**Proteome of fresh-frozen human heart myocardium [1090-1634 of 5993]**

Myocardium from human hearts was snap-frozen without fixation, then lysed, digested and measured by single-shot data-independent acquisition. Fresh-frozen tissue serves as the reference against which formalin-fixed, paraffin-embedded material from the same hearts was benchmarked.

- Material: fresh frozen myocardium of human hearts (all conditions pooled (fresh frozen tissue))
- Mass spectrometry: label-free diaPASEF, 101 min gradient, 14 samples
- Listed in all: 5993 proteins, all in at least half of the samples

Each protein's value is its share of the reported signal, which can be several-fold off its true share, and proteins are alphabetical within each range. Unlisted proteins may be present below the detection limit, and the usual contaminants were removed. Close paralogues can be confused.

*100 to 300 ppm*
AASS (Alpha-aminoadipic semialdehyde synthase, mitochondrial); ABCB6 (ATP-binding cassette sub-family B member 6); ACAD8 (Isobutyryl-CoA dehydrogenase, mitochondrial); AGRN (Agrin); AKR1C3 (Aldo-keto reductase family 1 member C3); ALDOB (Fructose-bisphosphate aldolase B); ANK2 (Ankyrin-2); AP3D1 (AP-3 complex subunit delta-1); APOB (Apolipoprotein B-100); APOC3 (Apolipoprotein C-III); ARHGDIB (Rho GDP-dissociation inhibitor 2); ARL3 (ADP-ribosylation factor-like protein 3); ARPC2 (Actin-related protein 2/3 complex subunit 2); ART3 (Ecto-ADP-ribosyltransferase 3); ATAD3A (ATPase family AAA domain-containing protein 3A); ATG7 (Ubiquitin-like modifier-activating enzyme ATG7); ATP5IF1 (ATPase inhibitor, mitochondrial); ATPAF1 (ATP synthase mitochondrial F1 complex assembly factor 1); BCAP31 (B-cell receptor-associated protein 31); C4BPA (C4b-binding protein alpha chain); C7 (Complement component C7); C8G (Complement component C8 gamma chain); CA3 (Carbonic anhydrase 3); CACNA2D1 (Voltage-dependent calcium channel subunit alpha-2/delta-1); CALD1 (Caldesmon); CAMK2B (Calcium/calmodulin-dependent protein kinase type II subunit beta); CAP2 (Adenylyl cyclase-associated protein 2); CAVIN4 (Caveolae-associated protein 4); CCDC141 (Coiled-coil domain-containing protein 141); CCDC22 (Coiled-coil domain-containing protein 22).
CKAP4 (Cytoskeleton-associated protein 4); CMC1 (COX assembly mitochondrial protein homolog); COX7A2L (Cytochrome c oxidase subunit 7A2-like, mitochondrial); CPVL (Probable serine carboxypeptidase CPVL); CRIP1 (Cysteine-rich protein 1); CRKL (Crk-like protein); CTSG (Cathepsin G); DARS1 (Aspartate--tRNA ligase, cytoplasmic); DCTN1 (Dynactin subunit 1); DCTN2 (Dynactin subunit 2); DDX17 (Probable ATP-dependent RNA helicase DDX17); DHX9 (ATP-dependent RNA helicase A); DNAJA2 (DnaJ homolog subfamily A member 2); DNAJB12 (DnaJ homolog subfamily B member 12); DNAJB4 (DnaJ homolog subfamily B member 4); DNM2 (Dynamin-2); DNPEP (Aspartyl aminopeptidase); DOCK6 (Dedicator of cytokinesis protein 6); DYNC1I2 (Cytoplasmic dynein 1 intermediate chain 2); EFHD1 (EF-hand domain-containing protein D1); EIF3K (Eukaryotic translation initiation factor 3 subunit K); EIF4A2 (Eukaryotic initiation factor 4A-II); EIF4G1 (Eukaryotic translation initiation factor 4 gamma 1); ELANE (Neutrophil elastase); EMD (Emerin); ENO2 (Gamma-enolase); ERGIC1 (Endoplasmic reticulum-Golgi intermediate compartment protein 1); ERP44 (Endoplasmic reticulum resident protein 44); ESAM (Endothelial cell-selective adhesion molecule); FAHD2A (Oxaloacetate tautomerase FAHD2A, mitochondrial).
FAU (Ubiquitin-like FUBI-ribosomal protein eS30 fusion protein); FBLN1 (Fibulin-1); FGF12 (Fibroblast growth factor 12); FKBP3 (Peptidyl-prolyl cis-trans isomerase FKBP3); FN3K (Fructosamine-3-kinase); GIMAP1 (GTPase IMAP family member 1); GJA1 (Gap junction alpha-1 protein); GK (Glycerol kinase); GNA11 (Guanine nucleotide-binding protein subunit alpha-11); GNPDA2 (Glucosamine-6-phosphate deaminase 2); H1-10 (Histone H1.10); HARS1 (Histidine--tRNA ligase, cytoplasmic); HDHD2 (Haloacid dehalogenase-like hydrolase domain-containing protein 2); HDHD5 (Haloacid dehalogenase-like hydrolase domain-containing 5); HEBP1 (Heme-binding protein 1); HEXB (Beta-hexosaminidase subunit beta); HMGCL (Hydroxymethylglutaryl-CoA lyase, mitochondrial); HNRNPH3 (Heterogeneous nuclear ribonucleoprotein H3); HNRNPL (Heterogeneous nuclear ribonucleoprotein L); HSD17B8 ((3R)-3-hydroxyacyl-CoA dehydrogenase); HSPA2 (Heat shock-related 70 kDa protein 2); IAH1 (Isoamyl acetate-hydrolyzing esterase 1 homolog); IBA57 (Iron-sulfur cluster assembly factor IBA57, mitochondrial); IGHV3-23 (Immunoglobulin heavy variable 3-23); IGKV2D-24/IGKV2-24 (Probable non-functional immunoglobulin kappa variable 2D-24); IGLV3-21 (Immunoglobulin lambda variable 3-21); ILVBL (2-hydroxyacyl-CoA lyase 2); ISCA2 (Iron-sulfur cluster assembly 2 homolog, mitochondrial); KARS1 (Lysine--tRNA ligase); KCTD12 (BTB/POZ domain-containing protein KCTD12).
KDSR (3-ketodihydrosphingosine reductase); KLHL41 (Kelch-like protein 41); LACTB (Serine beta-lactamase-like protein LACTB, mitochondrial); LAMP1 (Lysosome-associated membrane glycoprotein 1); LMAN1 (Protein ERGIC-53); LMAN2 (Vesicular integral-membrane protein VIP36); LMO7 (LIM domain only protein 7); LNPEP (Leucyl-cystinyl aminopeptidase); LRRC47 (Leucine-rich repeat-containing protein 47); LTF (Lactotransferrin); MACROD1 (ADP-ribose glycohydrolase MACROD1); MAIP1 (m-AAA protease-interacting protein 1, mitochondrial); MAT2A (S-adenosylmethionine synthase isoform type-2); ME3 (NADP-dependent malic enzyme, mitochondrial); MECR (Enoyl-[acyl-carrier-protein] reductase, mitochondrial); MFAP5 (Microfibrillar-associated protein 5); MFGE8 (Lactadherin); MLIP (Muscular LMNA-interacting protein); MMAB (Corrinoid adenosyltransferase MMAB); MPST (3-mercaptopyruvate sulfurtransferase); MRPS16 (Small ribosomal subunit protein bS16m); MRPS28 (Small ribosomal subunit protein bS1m); MRPS34 (Small ribosomal subunit protein mS34); MTHFD1 (C-1-tetrahydrofolate synthase, cytoplasmic); MTPN (Myotrophin); MYLK3 (Myosin light chain kinase 3); MYO18A (Unconventional myosin-XVIIIa); NACA (Nascent polypeptide-associated complex subunit alpha, muscle-specific form); NAP1L1 (Nucleosome assembly protein 1-like 1); NAPA (Alpha-soluble NSF attachment protein).
NCKAP1 (Nck-associated protein 1); NDRG4 (Protein NDRG4); NFS1 (Cysteine desulfurase); NFU1 (NFU1 iron-sulfur cluster scaffold homolog, mitochondrial); NIT2 (Omega-amidase NIT2); NLRX1 (NLR family member X1); NNMT (Nicotinamide N-methyltransferase); NOL3 (Nucleolar protein 3); NPC2 (NPC intracellular cholesterol transporter 2); NPM1 (Nucleophosmin); NPTN (Neuroplastin); NRAP (Nebulin-related-anchoring protein); NT5C (5'(3')-deoxyribonucleotidase, cytosolic type); PA2G4 (Proliferation-associated protein 2G4); PABPC4 (Polyadenylate-binding protein 4); PDE1C (Dual specificity calcium/calmodulin-dependent 3',5'-cyclic nucleotide phosphodiesterase 1C); PDXK (Pyridoxal kinase); PGP (Glycerol-3-phosphate phosphatase); PIN1 (Peptidyl-prolyl cis-trans isomerase NIMA-interacting 1); PLIN4 (Perilipin-4); PMPCB (Mitochondrial-processing peptidase subunit beta); PNPO (Pyridoxine-5'-phosphate oxidase); PNPT1 (Polyribonucleotide nucleotidyltransferase 1, mitochondrial); PPIE (Peptidyl-prolyl cis-trans isomerase E); PPIL1 (Peptidyl-prolyl cis-trans isomerase-like 1); PPP5C (Serine/threonine-protein phosphatase 5); PRDX4 (Peroxiredoxin-4); PREP (Prolyl endopeptidase); PRPS1 (Ribose-phosphate pyrophosphokinase 1); PSMC2 (26S proteasome regulatory subunit 7).
PSMC5 (26S proteasome regulatory subunit 8); PSMD1 (26S proteasome non-ATPase regulatory subunit 1); PSMD11 (26S proteasome non-ATPase regulatory subunit 11); PSMD12 (26S proteasome non-ATPase regulatory subunit 12); PSMD6 (26S proteasome non-ATPase regulatory subunit 6); PSMD7 (26S proteasome non-ATPase regulatory subunit 7); RAB18 (Ras-related protein Rab-18); RAB1B (Ras-related protein Rab-1B); RAD23A (UV excision repair protein RAD23 homolog A); RAD23B (UV excision repair protein RAD23 homolog B); RALA (Ras-related protein Ral-A); RAP1B (Ras-related protein Rap-1b); RDX (Radixin); RETN (Resistin); RMDN1 (Regulator of microtubule dynamics protein 1); RMDN3 (Regulator of microtubule dynamics protein 3); RPL10A (Large ribosomal subunit protein uL1); RPL23 (Large ribosomal subunit protein uL14); RPL37A (Large ribosomal subunit protein eL43); RPL5 (Large ribosomal subunit protein uL18); RPS2 (Small ribosomal subunit protein uS5); RPS23 (Small ribosomal subunit protein uS12); SAR1B (Small COPII coat GTPase SAR1B); SCO1 (Protein SCO1 homolog, mitochondrial); SEPTIN7 (Septin-7); SERPINF2 (Alpha-2-antiplasmin); SH3BGRL3 (SH3 domain-binding glutamic acid-rich-like protein 3); SIRT3 (NAD-dependent protein deacetylase sirtuin-3, mitochondrial); SLC2A4 (Solute carrier family 2, facilitated glucose transporter member 4); SMAP1 (Stromal membrane-associated protein 1).
SNRPD1 (Small nuclear ribonucleoprotein Sm D1); SORD (Sorbitol dehydrogenase); SPG7 (Mitochondrial inner membrane m-AAA protease component paraplegin); SRSF3 (Serine/arginine-rich splicing factor 3); STEAP4 (Metalloreductase STEAP4); SUB1 (Activated RNA polymerase II transcriptional coactivator p15); SUN1 (SUN domain-containing protein 1); SYNCRIP (Heterogeneous nuclear ribonucleoprotein Q); SYNPO (Synaptopodin); TAB1 (TGF-beta-activated kinase 1 and MAP3K7-binding protein 1); TARS1 (Threonine--tRNA ligase 1, cytoplasmic); TGFB1I1 (Transforming growth factor beta-1-induced transcript 1 protein); TIMM13 (Mitochondrial import inner membrane translocase subunit Tim13); TMED2 (Transmembrane emp24 domain-containing protein 2); TMED9 (Transmembrane emp24 domain-containing protein 9); TMEM143 (Transmembrane protein 143); TMT1A (Thiol S-methyltransferase TMT1A); TNXB (Tenascin-X); TOMM40 (Mitochondrial import receptor subunit TOM40 homolog); TOMM70 (Mitochondrial import receptor subunit TOM70); TPD52L2 (Tumor protein D54); TPSB2/TPSAB1 (Tryptase beta-2); TXNDC17 (Thioredoxin domain-containing protein 17); TXNDC5 (Thioredoxin domain-containing protein 5); TXNL1 (Thioredoxin-like protein 1); UBE2I (SUMO-conjugating enzyme UBC9); UBE2Z (Ubiquitin-conjugating enzyme E2 Z); UQCC1 (Ubiquinol-cytochrome c reductase complex assembly factor 1); USP14 (Ubiquitin carboxyl-terminal hydrolase 14); USP5 (Ubiquitin carboxyl-terminal hydrolase 5).
UTRN (Utrophin); VAMP3 (Vesicle-associated membrane protein 3); VAPB (Vesicle-associated membrane protein-associated protein B/C); VPS26A (Vacuolar protein sorting-associated protein 26A); VPS29 (Vacuolar protein sorting-associated protein 29); VPS35 (Vacuolar protein sorting-associated protein 35); XPNPEP1 (Xaa-Pro aminopeptidase 1).

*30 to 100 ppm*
AARS1 (Alanine--tRNA ligase, cytoplasmic); ABCB10 (ATP-binding cassette sub-family B member 10, mitochondrial); ABCB7 (Iron-sulfur clusters transporter ABCB7, mitochondrial); ABHD11 (sn-1-specific diacylglycerol lipase ABHD11); ABHD14B (Putative protein-lysine deacylase ABHD14B); ACSL4 (Long-chain-fatty-acid--CoA ligase 4); ACTR1B (Beta-centractin); ADD1 (Alpha-adducin); ADK (Adenosine kinase); ADSL (Adenylosuccinate lyase).
AFM (Afamin); AHSA1 (Activator of 90 kDa heat shock protein ATPase homolog 1); ALDH3A2 (Aldehyde dehydrogenase family 3 member A2); AMT (Aminomethyltransferase, mitochondrial); ANK1 (Ankyrin-1); AP1B1 (AP-1 complex subunit beta-1); AP2A1 (AP-2 complex subunit alpha-1); AP2A2 (AP-2 complex subunit alpha-2); AP2B1 (AP-2 complex subunit beta); APEH (Acylamino-acid-releasing enzyme).
APMAP (Adipocyte plasma membrane-associated protein); APOA4 (Apolipoprotein A-IV); APOL2 (Apolipoprotein L2); APRT (Adenine phosphoribosyltransferase); ARL15 (ADP-ribosylation factor-like protein 15); ARPC1A (Actin-related protein 2/3 complex subunit 1A); ARPC3 (Actin-related protein 2/3 complex subunit 3); ARPC5L (Actin-related protein 2/3 complex subunit 5-like protein); ASPH (Aspartyl/asparaginyl beta-hydroxylase); ATP2B4 (Plasma membrane calcium-transporting ATPase 4).
ATP5MJ (ATP synthase F(0) complex subunit j, mitochondrial); ATPAF2 (ATP synthase mitochondrial F1 complex assembly factor 2); B2M (Beta-2-microglobulin); BPGM (Bisphosphoglycerate mutase); BPHL (Serine hydrolase BPHL); BPNT1 (3'(2'),5'-bisphosphate nucleotidase 1); BST2 (Bone marrow stromal antigen 2); BTF3 (Transcription factor BTF3); BTF3L4 (Transcription factor BTF3 homolog 4); C1QA (Complement C1q subcomponent subunit A).
C4A (Complement C4-A); C5 (Complement C5); C6 (Complement component C6); C8A (Complement component C8 alpha chain); C8orf82 (UPF0598 protein C8orf82); CA4 (Carbonic anhydrase 4); CAB39L (Calcium-binding protein 39-like); CACYBP (Calcyclin-binding protein); CAND1 (Cullin-associated NEDD8-dissociated protein 1); CBR4 (3-oxoacyl-[acyl-carrier-protein] reductase).
CD34 (Hematopoietic progenitor cell antigen CD34); CD44 (CD44 antigen); CDC37 (Hsp90 co-chaperone Cdc37); CDC42 (Cell division control protein 42 homolog); CDS2 (Phosphatidate cytidylyltransferase 2); CES2 (Cocaine esterase); CFHR2 (Complement factor H-related protein 2); CFI (Complement factor I); CHP1 (Calcineurin B homologous protein 1); CILP (Cartilage intermediate layer protein 1).
CNN3 (Calponin-3); CNP (2',3'-cyclic-nucleotide 3'-phosphodiesterase); CNRIP1 (CB1 cannabinoid receptor-interacting protein 1); COA6 (Cytochrome c oxidase assembly factor 6 homolog); COL28A1 (Collagen alpha-1(XXVIII) chain); COL3A1 (Collagen alpha-1(III) chain); COL5A1 (Collagen alpha-1(V) chain); COL8A1 (Collagen alpha-1(VIII) chain); COMT (Catechol O-methyltransferase); COPB2 (Coatomer subunit beta').
COPS3 (COP9 signalosome complex subunit 3); COPS4 (COP9 signalosome complex subunit 4); COPS5 (COP9 signalosome complex subunit 5); COPS6 (COP9 signalosome complex subunit 6); COQ10A (Coenzyme Q-binding protein COQ10 homolog A, mitochondrial); COQ10B (Coenzyme Q-binding protein COQ10 homolog B, mitochondrial); COX17 (Cytochrome c oxidase copper chaperone); COX20 (Cytochrome c oxidase assembly protein COX20, mitochondrial); COX6A1 (Cytochrome c oxidase subunit 6A1, mitochondrial); COX7B (Cytochrome c oxidase subunit 7B, mitochondrial).
CPS1 (Carbamoyl-phosphate synthase [ammonia], mitochondrial); CRK (Adapter molecule crk); CSE1L (Exportin-2); CSRP1 (Cysteine and glycine-rich protein 1); CTSL (Procathepsin L); CTTN (Src substrate cortactin); CYB5R2 (NADH-cytochrome b5 reductase 2); CYFIP1 (Cytoplasmic FMR1-interacting protein 1); CYRIB (CYFIP-related Rac1 interactor B); CZIB (CXXC motif containing zinc binding protein).
DAP3 (Small ribosomal subunit protein mS29); DDAH2 (Putative hydrolase DDAH2); DENND3 (DENN domain-containing protein 3); DENR (Density-regulated protein); DHRS4 (Dehydrogenase/reductase SDR family member 4); DKK3 (Dickkopf-related protein 3); DMAC2L (ATP synthase subunit s, mitochondrial); DNAJA4 (DnaJ homolog subfamily A member 4); DNAJB6 (DnaJ homolog subfamily B member 6); DPP9 (Dipeptidyl peptidase 9).
DPYSL3 (Dihydropyrimidinase-related protein 3); DYNLRB1 (Dynein light chain roadblock-type 1); ECHDC2 (Enoyl-CoA hydratase domain-containing protein 2, mitochondrial); ECPAS (Proteasome adapter and scaffold protein ECM29); ECSIT (Evolutionarily conserved signaling intermediate in Toll pathway, mitochondrial); EDF1 (Endothelial differentiation-related factor 1); EIF1 (Eukaryotic translation initiation factor 1); EIF1AY (Eukaryotic translation initiation factor 1A, Y-chromosomal); EIF2S1 (Eukaryotic translation initiation factor 2 subunit 1); EIF3D (Eukaryotic translation initiation factor 3 subunit D).
ELN (Elastin); EML1 (Echinoderm microtubule-associated protein-like 1); ENOPH1 (Enolase-phosphatase E1); EPB41 (Protein 4.1); EPB41L2 (Band 4.1-like protein 2); EPRS1 (Bifunctional glutamate/proline--tRNA ligase); ERH (Enhancer of rudimentary homolog); ERLIN2 (Erlin-2); EWSR1 (RNA-binding protein EWS); FARSB (Phenylalanine--tRNA ligase beta subunit).
FLOT2 (Flotillin-2); FMC1 (Protein FMC1 homolog); FUNDC1 (FUN14 domain-containing protein 1); GAA (Lysosomal alpha-glucosidase); GALC (Galactocerebrosidase); GALM (Galactose mutarotase); GAMT (Guanidinoacetate N-methyltransferase); GARS1 (Glycine--tRNA ligase); GART (Trifunctional purine biosynthetic protein adenosine-3); GFM1 (Elongation factor G, mitochondrial).
GGT5 (Glutathione hydrolase 5 proenzyme); GLS (Glutaminase kidney isoform, mitochondrial); GM2A (Ganglioside GM2 activator); GMFB (Glia maturation factor beta); GNB2 (Guanine nucleotide-binding protein G(I)/G(S)/G(T) subunit beta-2); GNPDA1 (Glucosamine-6-phosphate deaminase 1); GPD2 (Glycerol-3-phosphate dehydrogenase, mitochondrial); GSS (Glutathione synthetase); GSTZ1 (Maleylacetoacetate isomerase); HDGF (Hepatoma-derived growth factor).
HLA-B (HLA class I histocompatibility antigen, B alpha chain); HLA-DRA (HLA class II histocompatibility antigen, DR alpha chain); HMGB2 (High mobility group protein B2); HMOX2 (Heme oxygenase 2); HNRNPAB (Heterogeneous nuclear ribonucleoprotein A/B); HNRNPF (Heterogeneous nuclear ribonucleoprotein F); HNRNPH2 (Heterogeneous nuclear ribonucleoprotein H2); HP1BP3 (Heterochromatin protein 1-binding protein 3); HSPB3 (Heat shock protein beta-3); HYOU1 (Hypoxia up-regulated protein 1).
IFITM3 (Interferon-induced transmembrane protein 3); IGHV1-18 (Immunoglobulin heavy variable 1-18); IGKV1D-13/IGKV1-13 (Immunoglobulin kappa variable 1D-13); IGKV2-28/IGKV2D-28 (Immunoglobulin kappa variable 2-28); IGLV1-51 (Immunoglobulin lambda variable 1-51); IGLV3-19 (Immunoglobulin lambda variable 3-19); ILF2 (Interleukin enhancer-binding factor 2); INPP1 (Inositol polyphosphate 1-phosphatase); IPO5 (Importin-5); JPH2 (Junctophilin-2).
KHDRBS1 (KH domain-containing, RNA-binding, signal transduction-associated protein 1); LASP1 (LIM and SH3 domain protein 1); LBP (Lipopolysaccharide-binding protein); LDAF1 (Lipid droplet assembly factor 1); LGMN (Legumain); LIMCH1 (LIM and calponin homology domains-containing protein 1); LMCD1 (LIM and cysteine-rich domains protein 1); LMOD2 (Leiomodin-2); LPP (Lipoma-preferred partner); LYRM4 (LYR motif-containing protein 4).
LYRM7 (Complex III assembly factor LYRM7); MAPK1 (Mitogen-activated protein kinase 1); MAPRE1 (Microtubule-associated protein RP/EB family member 1); MAT2B (Methionine adenosyltransferase 2 subunit beta); MATR3 (Matrin-3); ME1 (NADP-dependent malic enzyme); METAP2 (Methionine aminopeptidase 2); MGLL (Monoglyceride lipase); MICOS10 (MICOS complex subunit MIC10); MPV17 (Mitochondrial inner membrane protein Mpv17).
MRPL41 (Large ribosomal subunit protein mL41); MRPL46 (Large ribosomal subunit protein mL46); MRPS18B (Small ribosomal subunit protein mS40); MRPS22 (Small ribosomal subunit protein mS22); MRPS23 (Small ribosomal subunit protein mS23); MRPS26 (Small ribosomal subunit protein mS26); MRPS27 (Small ribosomal subunit protein mS27); MRPS35 (Small ribosomal subunit protein mS35); MRPS7 (Small ribosomal subunit protein uS7m); MSRA (Mitochondrial peptide methionine sulfoxide reductase).
MT-CO3 (Cytochrome c oxidase subunit 3); MTCH1 (Mitochondrial carrier homolog 1); MTFMT (Methionyl-tRNA formyltransferase, mitochondrial); MTX3 (Metaxin-3); MYPN (Myopalladin); NAGK (N-acetyl-D-glucosamine kinase); NAPRT (Nicotinate phosphoribosyltransferase); NARS1 (Asparagine--tRNA ligase, cytoplasmic); NAXD (ATP-dependent (S)-NAD(P)H-hydrate dehydratase); NDRG1 (Protein NDRG1).
NDUFA3 (NADH dehydrogenase [ubiquinone] 1 alpha subcomplex subunit 3); NDUFV3 (NADH dehydrogenase [ubiquinone] flavoprotein 3, mitochondrial); NEK7 (Serine/threonine-protein kinase Nek7); NME3 (Nucleoside diphosphate kinase 3); NONO (Non-POU domain-containing octamer-binding protein); NPLOC4 (Nuclear protein localization protein 4 homolog); NQO2 (Ribosyldihydronicotinamide dehydrogenase [quinone]); NTMT1 (N-terminal Xaa-Pro-Lys N-methyltransferase 1); NUCKS1 (Nuclear ubiquitous casein and cyclin-dependent kinase substrate 1); NUDT19 (Acyl-coenzyme A diphosphatase NUDT19).
NUDT3 (Diphosphoinositol polyphosphate phosphohydrolase 1); OPLAH (5-oxoprolinase); OXSR1 (Serine/threonine-protein kinase OSR1); PABPC1 (Polyadenylate-binding protein 1); PACSIN2 (Protein kinase C and casein kinase substrate in neurons protein 2); PAICS (Bifunctional phosphoribosylaminoimidazole carboxylase/phosphoribosylaminoimidazole succinocarboxamide synthetase); PALM2AKAP2 (PALM2-AKAP2 fusion protein); PALMD (Palmdelphin); PANK4 (4'-phosphopantetheine phosphatase); PCYT2 (Ethanolamine-phosphate cytidylyltransferase).
PDCD6 (Programmed cell death protein 6); PDIA4 (Protein disulfide-isomerase A4); PEPD (Xaa-Pro dipeptidase); PFDN1 (Prefoldin subunit 1); PFDN2 (Prefoldin subunit 2); PFDN4 (Prefoldin subunit 4); PFDN6 (Prefoldin subunit 6); PFKFB2 (6-phosphofructo-2-kinase/fructose-2,6-bisphosphatase 2); PGAM5 (Serine/threonine-protein phosphatase PGAM5, mitochondrial); PGLS (6-phosphogluconolactonase).
PGM2 (Phosphopentomutase); PGRMC2 (Membrane-associated progesterone receptor component 2); PITPNA (Phosphatidylinositol transfer protein alpha isoform); PLS3 (Plastin-3); PML (Protein PML); POPDC1 (Popeye domain-containing protein 1); PPCS (Phosphopantothenate--cysteine ligase); PRKAA2 (5'-AMP-activated protein kinase catalytic subunit alpha-2); PRMT1 (Protein arginine N-methyltransferase 1); PSMB7 (Proteasome subunit beta type-7).
PSMC1 (26S proteasome regulatory subunit 4); PSMC6 (26S proteasome regulatory subunit 10B); PSMD13 (26S proteasome non-ATPase regulatory subunit 13); PSMD4 (26S proteasome non-ATPase regulatory subunit 4); PSMD8 (26S proteasome non-ATPase regulatory subunit 8); PSMD9 (26S proteasome non-ATPase regulatory subunit 9); QARS1 (Glutamine--tRNA ligase); RAB5A (Ras-related protein Rab-5A); RAB5B (Ras-related protein Rab-5B); RAB9A (Ras-related protein Rab-9A).
RARS2 (Probable arginine--tRNA ligase, mitochondrial); RBMX (RNA-binding motif protein, X chromosome); RBP7 (Retinoid-binding protein 7); RCN1 (Reticulocalbin-1); RDH13 (Retinol dehydrogenase 13); RGN (Regucalcin); RO60 (RNA-binding protein RO60); RPA1 (Replication protein A 70 kDa DNA-binding subunit); RPL28 (Large ribosomal subunit protein eL28); RPL3 (Large ribosomal subunit protein uL3).
RPL30 (Large ribosomal subunit protein eL30); RPL3L (Ribosomal protein uL3-like); RPS15 (Small ribosomal subunit protein uS19); RPS20 (Small ribosomal subunit protein uS10); RPS26 (Small ribosomal subunit protein eS26); RPS27 (Small ribosomal subunit protein eS27); RTCB (RNA-splicing ligase RtcB homolog); RTN3 (Reticulon-3); RTN4 (Reticulon-4); RTN4IP1 (NAD(P)H oxidoreductase RTN4IP1, mitochondrial).
RTRAF (RNA transcription, translation and transport factor protein); RUVBL2 (RuvB-like 2); SAA1 (Serum amyloid A-1 protein); SAR1A (Small COPII coat GTPase SAR1A); SARS1 (Serine--tRNA ligase, cytoplasmic); SBDS (Ribosome maturation protein SBDS); SDHAF2 (Succinate dehydrogenase assembly factor 2, mitochondrial); SEC23A (Protein transport protein Sec23A); SELENOW (Selenoprotein W); SEPTIN11 (Septin-11).
SERPINA6 (Corticosteroid-binding globulin); SFXN1 (Sideroflexin-1); SGTA (Small glutamine-rich tetratricopeptide repeat-containing protein alpha); SLC16A1 (Monocarboxylate transporter 1); SLC25A24 (Mitochondrial adenyl nucleotide antiporter SLC25A24); SLC44A2 (Choline transporter-like protein 2); SMTN (Smoothelin); SNCA (Alpha-synuclein); SND1 (Staphylococcal nuclease domain-containing protein 1); SNRPGP15/SNRPG (Putative small nuclear ribonucleoprotein G-like protein 15).
SNX2 (Sorting nexin-2); SNX3 (Sorting nexin-3); SPON1 (Spondin-1); SQOR (Sulfide:quinone oxidoreductase, mitochondrial); SRM (Spermidine synthase); SRP14 (Signal recognition particle 14 kDa protein); SRSF1 (Serine/arginine-rich splicing factor 1); SSB (Lupus La protein); SSR4 (Translocon-associated protein subunit delta); STAT3 (Signal transducer and activator of transcription 3).
SYNGR2 (Synaptogyrin-2); TANGO2 (Transport and Golgi organization protein 2 homolog); TATDN1 (Deoxyribonuclease TATDN1); TBC1D17 (TBC1 domain family member 17); TBCD (Tubulin-specific chaperone D); TESC (Calcineurin B homologous protein 3); THBS4 (Thrombospondin-4); TIMM50 (Mitochondrial import inner membrane translocase subunit TIM50); TIMP3 (Metalloproteinase inhibitor 3); TMED7 (Transmembrane emp24 domain-containing protein 7).
TMOD3 (Tropomodulin-3); TMX3 (Protein disulfide-isomerase TMX3); TMX4 (Thioredoxin-related transmembrane protein 4); TNPO1 (Transportin-1); TOLLIP (Toll-interacting protein); TRMT10C (tRNA methyltransferase 10 homolog C); TSG101 (Tumor susceptibility gene 101 protein); TUBB2A (Tubulin beta-2A chain); TWF2 (Twinfilin-2); TXNRD1 (Thioredoxin reductase 1, cytoplasmic).
UQCC2 (Ubiquinol-cytochrome c reductase complex assembly factor 2); USP24 (Ubiquitin carboxyl-terminal hydrolase 24); VARS1 (Valine--tRNA ligase); XPNPEP3 (Xaa-Pro aminopeptidase 3); XPO1 (Exportin-1); XRN2 (5'-3' exoribonuclease 2); YBX3 (Y-box-binding protein 3); ZMPSTE24 (CAAX prenyl protease 1 homolog).